== COX18 – Cytochrome c oxidase assembly protein COX18, mitochondrial in Homo sapiens ==

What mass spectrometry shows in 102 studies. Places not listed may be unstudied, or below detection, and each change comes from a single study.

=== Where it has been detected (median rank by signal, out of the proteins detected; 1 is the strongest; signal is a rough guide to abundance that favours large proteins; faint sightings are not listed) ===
- PEO1 cells; no. 2100 of 6300 (1 study)
- OV231 cells; no. 2400 of 7200 (1 study)
- induced hepatocytes; no. 2600 of 5900 (1 study)
- A673 cells; no. 3100 of 6300 (1 study)
- IMR-90 cells; no. 3500 of 7500 (1 study)
- cultured adipocytes; no. 3200 of 6000 (1 study)
- CD4+ T cells; no. 3700 of 7700 (1 study)
- Huh7 cells (Homo sapiens with MERS coronavirus); no. 3500 of 6900 (1 study)
- trophectoderm-like cells; no. 3900 of 8600 (1 study)
- bone marrow plasma cells; no. 3000 of 4900 (2 studies, 2000 to 4000)
- OVCAR-3 cells; no. 3800 of 7300 (1 study)
- SW620 cells; no. 3800 of 7200 (1 study)
- N/TERT-1 keratinocytes; no. 3700 of 6900 (1 study)
- hepatocytes; no. 3200 of 5200 (2 studies, 3200 to 3300)
- iPSC-derived dopaminergic neurons; no. 4300 of 8800 (1 study)
- left ventricle; no. 3800 of 6700 (2 studies, 3400 to 4200)
- PC-3 cells; no. 4300 of 8300 (2 studies, 3300 to 5300)
- VCaP cells; no. 3800 of 6300 (2 studies, 3700 to 3900)
- OV81.2 cells; no. 4100 of 7200 (1 study)
- HCT116 cells; no. 4600 of 8700 (3 studies, 4500 to 7400)
- LNCaP cells; no. 4400 of 7700 (2 studies, 4300 to 4500)
- right atrium; no. 3700 of 5300 (1 study)
- LS1034 cells; no. 4500 of 7900 (1 study)
- MV4-11 cells; no. 4300 of 7400 (3 studies, 2700 to 6100)
- THP-1 cells; no. 4000 of 6200 (1 study)
- T-REx-293 cells; no. 4800 of 8900 (1 study)
- SW1463 cells; no. 4800 of 8600 (1 study)
- 22Rv1 cells; no. 4300 of 7000 (2 studies, 4100 to 4500)
- SUM159PT cells; no. 4400 of 7200 (1 study)
- HMy2.C1R cells; no. 4600 of 7700 (1 study)
- MDA-MB-231 cells; no. 5100 of 9400 (3 studies, 4500 to 6000)
- RKO cells; no. 4600 of 7100 (2 studies, 4200 to 5000)
- induced pluripotent stem cells; no. 4800 of 7700 (6 studies, 1800 to 5700)
- embryonic stem cells; no. 5000 of 8000 (2 studies, 4200 to 5700)
- cerebral organoids; no. 4900 of 7800 (1 study)
- proximal tubular epithelial cells; no. 4400 of 6400 (1 study)
- HEK293 Flp-In cells; no. 5100 of 8400 (1 study)
- A549-hACE2 cells; no. 4600 of 6700 (1 study)
- Huh7 cells; no. 5400 of 8900 (2 studies, 3600 to 7200)
- LM2 cells; no. 4900 of 7400 (1 study)
- K562 cells; no. 5000 of 7700 (5 studies, 3200 to 5900)
- MIA PaCa-2 cells; no. 5400 of 8600 (1 study)
- embryoid bodies; no. 5600 of 9500 (1 study)
- head and neck squamous cell carcinoma tumor; no. 5600 of 9200 (1 study)
- HAP1 cells; no. 5600 of 9000 (2 studies, 5300 to 5800)
- prostate cancer organoids; no. 4900 of 7100 (1 study)
- iPSC-derived cardiomyocytes; no. 6200 of 11000 (1 study)
- iPSC-derived macrophages; no. 5600 of 9100 (1 study)
- HepG2 cells; no. 5500 of 8500 (3 studies, 4500 to 5900)
- Jurkat cells; no. 5600 of 8800 (2 studies)
- HT-1080 cells; no. 5400 of 8200 (1 study)
- MCF7 and T47D cells; no. 5200 of 7400 (1 study)
- BE(2)-C cells; no. 5200 of 7400 (1 study)
- NCI-H1975 cells; no. 5400 of 7900 (1 study)
- NALM-6 cells; no. 5500 of 8100 (1 study)
- LS180 cells; no. 6400 of 11000 (1 study)
- SNU-C5 cells (Homo sapiens with Escherichia coli); no. 6000 of 9100 (1 study)
- Merkel cell carcinoma xenograft tumor (Homo sapiens with Mus musculus); no. 6500 of 11000 (1 study)
- prefrontal cortex; no. 5900 of 8500 (1 study)
- prostate cancer cells; no. 6400 of 9600 (1 study)
- SH-SY5Y cells; no. 6400 of 9400 (1 study)
- SK-MEL-28 cells; no. 7200 of 11000 (1 study)
- colorectal tumor; no. 6900 of 10000 (1 study)

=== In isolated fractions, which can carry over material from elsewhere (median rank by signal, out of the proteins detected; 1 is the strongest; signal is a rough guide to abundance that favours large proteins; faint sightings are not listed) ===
- glioblastoma cells, mitochondria-associated membranes; no. 2200 of 7500 (1 study)

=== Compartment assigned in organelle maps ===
- mitochondrion; NCI-H1568 cells, NCI-H1975 cells, NCI-H2009 cells, NCI-H727 cells, Flp-In 293 cells, liver, SGBS adipocytes, iNeurons

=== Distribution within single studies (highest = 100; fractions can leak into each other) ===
- SK-BR-3 cells 100, LCC2 cells 83, HCC1569 cells 77, MCF7 cells 77, down to HCC70 cells 37
- SUM149PT cells 100, HCC1419 cells 94, T47D cells 87, CAL-51 cells 73, down to HCC38 cells 37
- MDA-MB-231 cells 100, SUM185PE cells 87, HCC1937 cells 75, HCC2157 cells 72, down to HCC1599 cells 50
- fractions of MDA-MB-231 cells: motile vesicles 100, blebbisomes 73, large extracellular vesicles 52

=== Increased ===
- human 22Rv1 prostate cancer cells vs human RWPE-1 benign prostate epithelial cells; 22Rv1 prostate cancer cells vs benign RWPE-1 cells, both in MEM: 4.7-fold (n=3)
- primary B cells isolated from human peripheral blood and cultured; EBV infection (2 days) vs uninfected: 1.7-fold (n=3)
- primary B cells isolated from human peripheral blood and cultured; EBV infection (4 days) vs uninfected: 2.5-fold (n=3)
- primary B cells isolated from human peripheral blood and cultured; EBV infection (7 days) vs uninfected: 2.1-fold (n=3)
- primary B cells isolated from human peripheral blood and cultured; EBV infection (14 days) vs uninfected: 2.2-fold (n=3)
- primary B cells isolated from human peripheral blood and cultured; EBV infection (28 days) vs uninfected: 2.4-fold (n=3)
- human hiPSC-derived Ngn2-induced neurons vs human hiPSCs; Ngn2-induced neurons (18 days) vs hiPSCs: 3.8-fold (n=2)
- human K562 chronic myeloid leukemia cells and their imatinib-resistant derivative ImR; imatinib-resistant ImR vs parental K562, both drug-free: 1.4-fold (n=4)
- human LNCaP prostate cancer cells vs human RWPE-1 benign prostate epithelial cells; LNCaP prostate cancer cells vs benign RWPE-1 cells, both in MEM: 4.2-fold (n=3)
- human MCF7 breast cancer cells; tamoxifen-resistant (TAMR) vs parental, both serum-starved and unstimulated: 1.6-fold (n=3)
- human MCF7 breast cancer cells; long-term estrogen-deprived (LTED) cells in their own estrogen-free medium vs parental cells in normal medium: 1.6-fold (n=3)
- human MCF7 breast cancer cells; tamoxifen-resistant (TAMR) cells with 4-hydroxytamoxifen vs parental cells in normal medium: 1.8-fold (n=3)
- human PC3 prostate cancer cells vs human RWPE-1 benign prostate epithelial cells; PC3 prostate cancer cells vs benign RWPE-1 cells, both in MEM: 2.6-fold (n=3)
- human ReNcell neural stem cells differentiated into neurons; day 18 vs day 0 of neuronal induction, 2D culture: 1.7-fold (n=2)
- human ReNcell neural stem cells differentiated into neurons; day 18 vs day 0 of neuronal induction, 3D culture: 1.3-fold (n=2)
- in vitro differentiated human SGBS adipocytes; 10 µM TCBPA vs DMSO (4 days): 1.6-fold (n=4)
- in vitro differentiated human SGBS adipocytes; rosiglitazone vs DMSO (8 days): 2-fold (n=3)
- in vitro differentiated human SGBS adipocytes; 10 µM TCBPA vs DMSO (8 days): 2.3-fold (n=4)
- human SH-SY5Y neuroblastoma cells; differentiation for 10 days vs undifferentiated, wild type: 2.4-fold (n=3)

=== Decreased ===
- embryoid bodies differentiated from human H9 embryonic stem cells vs human H9 embryonic stem cells; embryoid body differentiation vs undifferentiated stem cells: 1.5-fold (n=3)
- embryoid bodies differentiated from human HS980 embryonic stem cells vs human HS980 embryonic stem cells; embryoid body differentiation vs undifferentiated stem cells: 1.8-fold (n=3)
- FACS-sorted erythroid cells from in vitro differentiation of human CD34+ hematopoietic stem and progenitor cells; orthochromatic stage vs polychromatophilic stage: 1.6-fold (n=4)
- human GSC456 glioblastoma stem cells; YRDC knockdown vs control knockdown, both in high threonine medium: 1.4-fold (n=4)
- human HCT116 colorectal cancer cells; BRG1 knockout after 8 months vs early time point: 1.3-fold (n=2)
- human HEK293T cells; chronic heat stress 39 °C for 1 day vs 37 °C, wild type: 1.8-fold (n=3)
- human HEK293T cells; chronic heat stress 39 °C for 4 days vs 37 °C, Hsp90α knockout: 2.3-fold (n=3)
- human HL-60 acute myeloid leukemia cells; venetoclax-azacitidine resistant subline vs parental: 2-fold (n=4)
- induced hepatocytes differentiated from human iPSCs in culture vs human induced pluripotent stem cells; induced hepatocytes vs iPSCs, both control: 1.6-fold (n=5)
- H9 human embryonic stem cells differentiating into induced neurons by NGN2 induction; day 2 vs day 0 of neuronal differentiation: 1.3-fold (n=2)
- H9 human embryonic stem cells differentiating into induced neurons by NGN2 induction; day 4 vs day 0 of neuronal differentiation: 1.5-fold (n=2)
- H9 human embryonic stem cells differentiating into induced neurons by NGN2 induction; day 6 vs day 0 of neuronal differentiation: 1.8-fold (n=2)
- H9 human embryonic stem cells differentiating into induced neurons by NGN2 induction; day 8 vs day 0 of neuronal differentiation: 1.4-fold (n=2); this study has 2 more such comparisons
- human Jurkat T cells; activation for 6 h vs unstimulated: 1.6-fold (n=3)
- immune cell-depleted cell pellets (tumor, hepatocyte and stromal cells) from liver tissue of patients with hepatocellular carcinoma; hepatocellular carcinoma tumor vs adjacent non-tumorous liver: 6.1-fold (n=29)
- human LNCaP cells; compound T (48 h) vs DMSO: 2.8-fold (n=3)
- early-stage non-small cell lung cancer tumours; large cell neuroendocrine carcinoma vs adenocarcinoma: 1.3-fold (n=10)
- human MDA-MB-231 breast cancer cells; palbociclib (7 days) vs DMSO, in serum-containing medium: 1.6-fold (n=2)
- human MDA-MB-231 breast cancer cells; palbociclib (7 days) vs DMSO, serum-free medium for the last 24 h: 1.4-fold (n=3)
- human PaTu-8902 pancreatic cancer cells; 500 nM brequinar (7 days) vs DMSO: 1.4-fold (n=3)
- human PaTu-8902 pancreatic cancer cells; 5 uM brequinar (7 days) vs DMSO: 2.1-fold (n=3)
- human U251 glioblastoma cells under continuous temozolomide treatment; temozolomide for 3 days vs untreated: 1.5-fold (n=5)
- human U251 glioblastoma cells under continuous temozolomide treatment; temozolomide for 6 days vs untreated: 2-fold (n=5)
- human U251 glioblastoma cells under continuous temozolomide treatment; temozolomide for 10 days vs untreated: 1.6-fold (n=5)

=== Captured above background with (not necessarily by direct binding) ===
- streptavidin pull-downs of mitochondrial fractions from human cultured cells expressing TurboID (BF) fusions; NDUFA9 pull-down vs mitochondrial-targeted control, empty vector, DMSO: 8.1-fold (n=3)
- streptavidin pull-downs of mitochondrial fractions from human cultured cells expressing TurboID (BF) fusions; ATP5A pull-down vs mitochondrial-targeted control, empty vector, DMSO: 3.8-fold (n=3)
- anti-FLAG pull-downs from human HaCaT keratinocytes expressing FLAG-tagged dengue virus envelope protein; E273T envelope pull-down vs control pull-down: quantified only in HaCaT E273T (n=3)
- anti-FLAG pull-downs from human Huh7 cells expressing FLAG-tagged dengue virus envelope protein; wild-type envelope pull-down vs control pull-down: quantified only in Huh7 WT E (n=3)
- anti-FLAG pull-downs from human Huh7 cells expressing FLAG-tagged dengue virus envelope protein; E273T envelope pull-down vs control pull-down: quantified only in Huh7 E273T (n=3)

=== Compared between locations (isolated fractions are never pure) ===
- Homo sapiens iPSC-derived cortical neurons; neurites vs somata, wild-type ZNF804A: 1.9-fold higher (n=5)
- Homo sapiens; liver sinusoidal endothelial cells vs hepatocytes: 5.4-fold lower (n=3)
- extracellular vesicles from human MDA-MB-231 breast cancer cells; MoVes vs small EVs: quantified only in MoVes (n=3)